Ovis aries JEQ12_012747 Fascin

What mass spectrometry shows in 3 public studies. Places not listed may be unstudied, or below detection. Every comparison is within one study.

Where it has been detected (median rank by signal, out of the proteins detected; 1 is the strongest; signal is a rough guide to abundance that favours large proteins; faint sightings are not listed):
- lymphatic muscle cells	#57 of 770 (1 study)
- liver	#1700 of 4800 (1 study)

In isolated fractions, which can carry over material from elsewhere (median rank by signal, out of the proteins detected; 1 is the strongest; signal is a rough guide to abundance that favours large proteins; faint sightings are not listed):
- amniotic epithelial cells, microvesicle-depleted culture medium	#160 of 2100 (1 study)
- amniotic epithelial cells, culture medium	#230 of 2400 (1 study)